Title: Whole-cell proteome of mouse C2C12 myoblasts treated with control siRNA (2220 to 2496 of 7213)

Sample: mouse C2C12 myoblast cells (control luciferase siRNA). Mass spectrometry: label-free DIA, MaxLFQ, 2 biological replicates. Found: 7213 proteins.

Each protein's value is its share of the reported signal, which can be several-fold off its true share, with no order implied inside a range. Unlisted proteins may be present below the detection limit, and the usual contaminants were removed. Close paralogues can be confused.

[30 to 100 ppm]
• Abcc1 Multidrug resistance-associated protein 1
• Abcg2 Broad substrate specificity ATP-binding cassette transporter ABCG2
• Abhd12 Lysophosphatidylserine lipase ABHD12
• Abhd6 Monoacylglycerol lipase ABHD6
• Acsf2 Medium-chain acyl-CoA ligase ACSF2, mitochondrial
• Acsl5 Long-chain-fatty-acid--CoA ligase 5
• Actn3 Alpha-actinin-3
• Adi1 Acireductone dioxygenase
• Afdn Afadin
• Ahnak2 AHNAK nucleoprotein 2
• Aida Axin interactor, dorsalization-associated protein
• Akt1 RAC-alpha serine/threonine-protein kinase
• Aldh16a1 Aldehyde dehydrogenase family 16 member A1
• Aldh7a1 Alpha-aminoadipic semialdehyde dehydrogenase
• Anapc5 Anaphase-promoting complex subunit 5
• Anln Anillin
• Aqp5 Aquaporin-5
• Arfgap1 ADP-ribosylation factor GTPase-activating protein 1
• Arfgef2 Brefeldin A-inhibited guanine nucleotide-exchange protein 2
• Arhgef7 Rho guanine nucleotide exchange factor 7
• Arl1 ADP-ribosylation factor-like protein 1
• Arpc3 Actin-related protein 2/3 complex subunit 3
• Ascc2 Activating signal cointegrator 1 complex subunit 2
• Ash2l Set1/Ash2 histone methyltransferase complex subunit ASH2
• Atg12 Ubiquitin-like protein ATG12
• Atg4b Cysteine protease ATG4B
• Bckdk Branched-chain alpha-ketoacid dehydrogenase kinase
• Bcl2l13 Bcl-2-like protein 13
• Bnip1 Vesicle transport protein SEC20
• Brix1 Ribosome biogenesis protein BRX1 homolog
• Bud31 Protein BUD31 homolog
• Cask Peripheral plasma membrane protein CASK
• Casp8 Caspase-8
• Cbr2 Carbonyl reductase [NADPH] 2
• Cbx3 Chromobox protein homolog 3
• Ccdc43 Coiled-coil domain-containing protein 43
• Ccdc47 PAT complex subunit CCDC47
• Cebpz CCAAT/enhancer-binding protein zeta
• Cep55 Centrosomal protein of 55 kDa
• Cert1 Ceramide transfer protein
• Chd8 Chromodomain-helicase-DNA-binding protein 8
• Clip1 CAP-Gly domain-containing linker protein 1
• Clpb Mitochondrial disaggregase
• Clptm1 Putative lipid scramblase CLPTM1
• Commd4 COMM domain-containing protein 4
• Comtd1 Catechol O-methyltransferase domain-containing protein 1
• Copz1 Coatomer subunit zeta-1
• Cpt1a Carnitine O-palmitoyltransferase 1, liver isoform
• Cryzl1 Quinone oxidoreductase-like protein 1
• Ctsl Procathepsin L
• Cul4a Cullin-4A
• Cyb5a Cytochrome b5
• Czib CXXC motif containing zinc binding protein
• Ddx24 ATP-dependent RNA helicase DDX24
• Ddx54 ATP-dependent RNA helicase DDX54
• Dennd4c DENN domain-containing protein 4C
• Dera Deoxyribose-phosphate aldolase
• Dffa DNA fragmentation factor subunit alpha
• Dnajb6 DnaJ homolog subfamily B member 6
• Dpm1 Dolichol-phosphate mannosyltransferase subunit 1
• Dpp7 Dipeptidyl peptidase 2
• Dpp9 Dipeptidyl peptidase 9
• Dus3l tRNA-dihydrouridine(47) synthase [NAD(P)(+)]-like
• Dvl2 Segment polarity protein dishevelled homolog DVL-2
• Eci2 Enoyl-CoA delta isomerase 2
• Eif1 Eukaryotic translation initiation factor 1
• Eif4e2 Eukaryotic translation initiation factor 4E type 2
• Eipr1 EARP and GARP complex-interacting protein 1
• Elp3 Elongator complex protein 3
• Emc6 ER membrane protein complex subunit 6
• Erlin1 Erlin-1
• Exoc1 Exocyst complex component 1
• Exosc3 Exosome complex component RRP40
• Exosc4 Exosome complex component RRP41
• Fabp3 Fatty acid-binding protein, heart
• Fads1 Acyl-CoA (8-3)-desaturase
• Fcho2 F-BAR domain only protein 2
• Filip1l Filamin A-interacting protein 1-like
• Flot2 Flotillin-2
• Fmnl3 Formin-like protein 3
• Frmd8 FERM domain-containing protein 8
• Fyco1 FYVE and coiled-coil domain-containing protein 1
• Gabpa GA-binding protein alpha chain
• Gmpr2 GMP reductase 2
• Gnao1 Guanine nucleotide-binding protein G(o) subunit alpha
• Gpx4 Phospholipid hydroperoxide glutathione peroxidase GPX4
• Gtf2e1 General transcription factor IIE subunit 1
• Gtf2f1 General transcription factor IIF subunit 1
• Hagh Hydroxyacylglutathione hydrolase, mitochondrial
• Hdhd3 Haloacid dehalogenase-like hydrolase domain-containing protein 3
• Hectd3 E3 ubiquitin-protein ligase HECTD3
• Hgs Hepatocyte growth factor-regulated tyrosine kinase substrate
• Hmbs Porphobilinogen deaminase
• Hmgn5 High mobility group nucleosome-binding domain-containing protein 5
• Ik Protein Red
• Iqgap3 IQ motif-containing GTPase-activating protein 3
• Itm2b Integral membrane protein 2B
• Kdm3b Lysine-specific demethylase 3B
• Kif3a Kinesin-like protein KIF3A
• Kifc1 Kinesin-like protein KIFC1
• Krr1 KRR1 small subunit processome component homolog
• Larp4b La-related protein 4B
• Lgals9 Galectin-9
• Lipa Lysosomal acid lipase/cholesteryl ester hydrolase
• Lnpk Endoplasmic reticulum junction formation protein lunapark
• Lonp2 Lon protease homolog 2, peroxisomal
• Lox Protein-lysine 6-oxidase
• Lrch3 DISP complex protein LRCH3
• Lsm12 Protein LSM12
• Lss Lanosterol synthase
• Luc7l3 Luc7-like protein 3
• Lxn Latexin
• Map2k4 Dual specificity mitogen-activated protein kinase kinase 4
• Map3k4 Mitogen-activated protein kinase kinase kinase 4
• Marchf5 E3 ubiquitin-protein ligase MARCHF5
• Mbnl3 Muscleblind-like protein 3
• Mccc1 Methylcrotonoyl-CoA carboxylase subunit alpha, mitochondrial
• Mfap1a Microfibrillar-associated protein 1A
• Micu2 Calcium uptake protein 2, mitochondrial
• Mon2 Protein MON2 homolog
• Mpc2 Mitochondrial pyruvate carrier 2
• Mri1 Methylthioribose-1-phosphate isomerase
• Mrpl22 Large ribosomal subunit protein uL22m
• Mrpl23 Large ribosomal subunit protein uL23m
• Mrps2 Small ribosomal subunit protein uS2m
• Mtarc2 Mitochondrial amidoxime reducing component 2
• Myo1d Unconventional myosin-Id
• Naga Alpha-N-acetylgalactosaminidase
• Naglu Alpha-N-acetylglucosaminidase
• Nat10 RNA cytidine acetyltransferase
• Naxe NAD(P)H-hydrate epimerase
• Ndufaf7 Protein arginine methyltransferase NDUFAF7, mitochondrial
• Necap2 Adaptin ear-binding coat-associated protein 2
• Nefl Neurofilament light polypeptide
• Nefm Neurofilament medium polypeptide
• Nfkb1 Nuclear factor NF-kappa-B p105 subunit
• Nherf1 Na(+)/H(+) exchange regulatory cofactor NHE-RF1
• Nif3l1 NIF3-like protein 1
• Nit2 Omega-amidase NIT2
• Npc1 NPC intracellular cholesterol transporter 1
• Nt5c 5'(3')-deoxyribonucleotidase, cytosolic type
• Nt5dc1 5'-nucleotidase domain-containing protein 1
• Nudcd3 NudC domain-containing protein 3
• Nudt16 U8 snoRNA-decapping enzyme
• Opa1 Dynamin-like GTPase OPA1, mitochondrial
• Optn Optineurin
• Otud6b Deubiquitinase OTUD6B
• Pacsin3 Protein kinase C and casein kinase II substrate protein 3
• Parg Poly(ADP-ribose) glycohydrolase
• Pbdc1 Protein PBDC1
• Pbk Lymphokine-activated killer T-cell-originated protein kinase
• Pc Pyruvate carboxylase, mitochondrial
• Pdcl Phosducin-like protein
• Pdhx Pyruvate dehydrogenase protein X component, mitochondrial
• Pds5b Sister chromatid cohesion protein PDS5 homolog B
• Pex14 Peroxisomal membrane protein PEX14
• Pex5 Peroxisomal targeting signal 1 receptor
• Phc2 Polyhomeotic-like protein 2
• Phf5a PHD finger-like domain-containing protein 5A
• Pi4k2a Phosphatidylinositol 4-kinase type 2-alpha
• Pi4ka Phosphatidylinositol 4-kinase alpha
• Pigs GPI-anchor transamidase component PIGS
• Plcd1 1-phosphatidylinositol 4,5-bisphosphate phosphodiesterase delta-1
• Plekhf1 Pleckstrin homology domain-containing family F member 1
• Plin2 Perilipin-2
• Plscr1 Phospholipid scramblase 1
• Pnpt1 Polyribonucleotide nucleotidyltransferase 1, mitochondrial
• Pola1 DNA polymerase alpha catalytic subunit
• Polr2e DNA-directed RNA polymerases I, II, and III subunit RPABC1
• Ppip5k2 Inositol hexakisphosphate and diphosphoinositol-pentakisphosphate kinase 2
• Ppm1a Protein phosphatase 1A
• Ppme1 Protein phosphatase methylesterase 1
• Ppp2r2a Serine/threonine-protein phosphatase 2A 55 kDa regulatory subunit B alpha isoform
• Ppp2r5c Serine/threonine-protein phosphatase 2A 56 kDa regulatory subunit gamma isoform
• Ppp4r3a Serine/threonine-protein phosphatase 4 regulatory subunit 3A
• Prp4k Serine/threonine-protein kinase PRP4 homolog
• Prrc2a Protein PRRC2A
• Psmg1 Proteasome assembly chaperone 1
• Ptges2 Prostaglandin E synthase 2
• Ptpra Receptor-type tyrosine-protein phosphatase alpha
• Pum3 Pumilio homolog 3
• Pxn Paxillin
• Q6PIU9 Uncharacterized protein FLJ45252 homolog
• Qtrt1 Queuine tRNA-ribosyltransferase catalytic subunit 1
• Rab34 Ras-related protein Rab-34
• Rabep1 Rab GTPase-binding effector protein 1
• Rabggta Geranylgeranyl transferase type-2 subunit alpha
• Ranbp9 Ran-binding protein 9
• Rap2c Ras-related protein Rap-2c
• Rbm12 RNA-binding protein 12
• Rbm27 RNA-binding protein 27
• Rbmxl1 RNA binding motif protein, X-linked-like-1
• Rbpj Recombining binding protein suppressor of hairless
• Rem1 GTP-binding protein REM 1
• Rhot1 Mitochondrial Rho GTPase 1
• Ripk1 Receptor-interacting serine/threonine-protein kinase 1
• Rnf213 E3 ubiquitin-protein ligase RNF213
• Rraga Ras-related GTP-binding protein A
• Rrp8 Ribosomal RNA-processing protein 8
• Safb Scaffold attachment factor B1
• Scarb1 Scavenger receptor class B member 1
• Scrib Protein scribble homolog
• Sdcbp Syntenin-1
• Sec63 Translocation protein SEC63 homolog
• Serpine1 Plasminogen activator inhibitor 1
• Setd7 Histone-lysine N-methyltransferase SETD7
• Sh3glb2 Endophilin-B2
• Sh3pxd2b SH3 and PX domain-containing protein 2B
• Slc35a1 CMP-sialic acid transporter
• Smarcd3 SWI/SNF-related matrix-associated actin-dependent regulator of chromatin subfamily D member 3
• Smarce1 SWI/SNF-related matrix-associated actin-dependent regulator of chromatin subfamily E member 1
• Smyd2 N-lysine methyltransferase SMYD2
• Snrpe Small nuclear ribonucleoprotein E
• Spart Spartin
• Spg21 Maspardin
• Srrm1 Serine/arginine repetitive matrix protein 1
• Srsf4 Serine/arginine-rich splicing factor 4
• Stam2 Signal transducing adapter molecule 2
• Steap2 Metalloreductase STEAP2
• Stk10 Serine/threonine-protein kinase 10
• Sun1 SUN domain-containing protein 1
• Supt5h Transcription elongation factor SPT5
• Supt6h Transcription elongation factor SPT6
• Syne3 Nesprin-3
• Tab1 TGF-beta-activated kinase 1 and MAP3K7-binding protein 1
• Tbl1x F-box-like/WD repeat-containing protein TBL1X
• Tcaf2 TRPM8 channel-associated factor 2
• Tfip11 Tuftelin-interacting protein 11
• Thada tRNA (32-2'-O)-methyltransferase regulator THADA
• Thbd Thrombomodulin
• Thoc3 THO complex subunit 3
• Timm17b Mitochondrial import inner membrane translocase subunit Tim17-B
• Tjp2 Tight junction protein 2
• Tmem63a Mechanosensitive cation channel TMEM63A
• Tmem87a Transmembrane protein 87A
• Tmtc3 Protein O-mannosyl-transferase TMTC3
• Tmx2 Thioredoxin-related transmembrane protein 2
• Tns3 Tensin-3
• Tor1aip2 Torsin-1A-interacting protein 2
• Tor3a Torsin-3A
• Tp53bp1 TP53-binding protein 1
• Tra2a Transformer-2 protein homolog alpha
• Tradd Tumor necrosis factor receptor type 1-associated DEATH domain protein
• Trappc4 Trafficking protein particle complex subunit 4
• Trim3 Tripartite motif-containing protein 3
• Trim47 E3 ubiquitin-protein ligase TRIM47
• Trmt1 tRNA (guanine(26)-N(2))-dimethyltransferase
• Tsnax Translin-associated protein X
• Tsr1 Pre-rRNA-processing protein TSR1 homolog
• Ttc3 E3 ubiquitin-protein ligase TTC3
• Txlna Alpha-taxilin
• Txnl4a Thioredoxin-like protein 4A
• Ubap1 Ubiquitin-associated protein 1
• Ube2o (E3-independent) E2 ubiquitin-conjugating enzyme UBE2O
• Ube4b Ubiquitin conjugation factor E4 B
• Uhrf1 E3 ubiquitin-protein ligase UHRF1
• Unc45a Protein unc-45 homolog A
• Usp7 Ubiquitin carboxyl-terminal hydrolase 7
• Usp8 Ubiquitin carboxyl-terminal hydrolase 8
• Utp20 Small subunit processome component 20 homolog
• Vac14 Protein VAC14 homolog
• Vipas39 Spermatogenesis-defective protein 39 homolog
• Vps13c Intermembrane lipid transfer protein VPS13C
• Vps16 Vacuolar protein sorting-associated protein 16 homolog
• Vps18 Vacuolar protein sorting-associated protein 18 homolog
• Vps26c Vacuolar protein sorting-associated protein 26C
• Vps45 Vacuolar protein sorting-associated protein 45
• Vps51 Vacuolar protein sorting-associated protein 51 homolog
• Wasl Actin nucleation-promoting factor WASL
• Wdr11 WD repeat-containing protein 11
• Wdr36 WD repeat domain 36
• Xab2 Pre-mRNA-splicing factor SYF1
• Yars2 Tyrosine--tRNA ligase, mitochondrial
• Yipf4 Protein YIPF4
• Ylpm1 YLP motif-containing protein 1
• Zbtb8os Protein archease
• Zfp36l2 mRNA decay activator protein ZFP36L2